# Bacillus subtilis FMN-dependent NADH:quinone oxidoreductase 2 (azoR2) [O32224]

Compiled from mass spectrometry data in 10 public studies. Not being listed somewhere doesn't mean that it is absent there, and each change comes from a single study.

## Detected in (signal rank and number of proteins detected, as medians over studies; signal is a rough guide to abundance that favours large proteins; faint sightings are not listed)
spores and germinating cells — no. 7 of 1500 (1 study)
spores — no. 8 of 1300 (1 study)
pellicle biofilm — no. 370 of 2500 (1 study)
cultured cells — no. 780 of 1700 (6 studies, 27 to 900)

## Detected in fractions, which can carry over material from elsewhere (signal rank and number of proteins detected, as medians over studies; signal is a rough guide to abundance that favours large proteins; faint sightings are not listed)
cultured cells, soluble fraction — no. 180 of 1700 (1 study)
cultured cells, cytosol — no. 300 of 1100 (1 study)

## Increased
cytosolic proteins of Bacillus subtilis 168 trp+ grown in Belitsky minimal medium; 1 mM diamide for 1 h vs untreated control: 2.3-fold (n=3)
Bacillus subtilis PY79 wild-type cells; 3% ethanol (60 min) vs untreated: 2-fold (n=3)
Bacillus subtilis PY79 cells with clean deletion of rsbRA-rsbS and all other stressosome components; 3% ethanol (60 min) vs untreated, in stressosome deletion strain: 1.6-fold (n=3)
Bacillus subtilis PY79 cells with stop codons in rsbRA and rsbS and deletion of other stressosome components; 3% ethanol (60 min) vs untreated, in rsbRA/rsbS stop-codon strain: 1.7-fold (n=3)
Bacillus subtilis 168 cells grown in LB; transition phase vs late exponential phase, wild type: 1.6-fold (n=4)
pellicle biofilm of Bacillus subtilis NCIB 3610; 32 h vs 8 h of biofilm growth: 1.7-fold (n=3)